Title: Solanum lycopersicum Peptidase M1 alanyl aminopeptidase C-terminal domain-containing protein (A0A3Q7HW79)

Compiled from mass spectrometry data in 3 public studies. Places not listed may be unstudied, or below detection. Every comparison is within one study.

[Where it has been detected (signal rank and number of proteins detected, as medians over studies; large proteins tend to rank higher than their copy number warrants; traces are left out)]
• stamen; #92 of 2100 (1 study)
• leaf; #300 of 2100 (1 study)

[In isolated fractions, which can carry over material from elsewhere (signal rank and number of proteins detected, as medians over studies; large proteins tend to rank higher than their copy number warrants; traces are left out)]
• phloem exudate; #240 of 1900 (1 study)